== CELE_Y105E8A.25 (DH domain-containing protein) in Caenorhabditis elegans ==

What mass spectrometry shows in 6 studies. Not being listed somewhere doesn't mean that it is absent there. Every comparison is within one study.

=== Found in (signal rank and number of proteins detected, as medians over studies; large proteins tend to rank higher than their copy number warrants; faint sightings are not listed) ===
- young adult	rank 2000 of 5200 (2 studies, 1600 to 2400)
- whole animal	rank 3100 of 6000 (1 study)

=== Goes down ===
- UV-B (60 mJ/cm2, 6 h) vs mock treatment, in whole L1 larvae of Caenorhabditis elegans (wild type N2): 1.6x (n=5)
- added Sip1 vs no added chaperone, in insoluble fraction of lysate from non-synchronized hsp-17 deletion Caenorhabditis elegans heated at 37 °C: 3.2x (n=4)
- adult day 12 vs adult day 2, both control RNAi, in whole adult Caenorhabditis elegans worms fed E. coli HT115: 1.6x (n=5)